lolA, Outer-membrane lipoprotein carrier protein, Pseudomonas putida [Q88FS9]

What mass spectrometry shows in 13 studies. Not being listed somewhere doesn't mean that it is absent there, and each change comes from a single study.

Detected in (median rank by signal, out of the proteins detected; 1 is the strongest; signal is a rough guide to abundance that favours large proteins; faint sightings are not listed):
  cultured cells; rank 650 of 2100 (13 studies, middle half 560 to 720)

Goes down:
  Pseudomonas putida KT2440 wild-type strain cultures; acetate vs glucose as carbon source: 2.3-fold (n=3)
  Pseudomonas putida KT2440 wild-type strain cultures; glucose with acetate vs glucose alone: 1.7-fold (n=3)
  Pseudomonas putida KT2440 engineered strain 2595; 48 h vs 8 h in deepwell plates: 3-fold (n=3)
  Pseudomonas putida KT2440 cells; 0.5 uM PQQ vs DMSO, start-phase culture: 1.5-fold (n=4)
  Pseudomonas putida KT2440 cells; 50 uM PQQ vs DMSO, start-phase culture: 2.7-fold (n=4)

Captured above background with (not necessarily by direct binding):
  Pseudomonas putida KT2440 cells labeled in situ and enriched on streptavidin; PQQ2 probe vs native PQQ: quantified only in PQQ2 probe (n=4)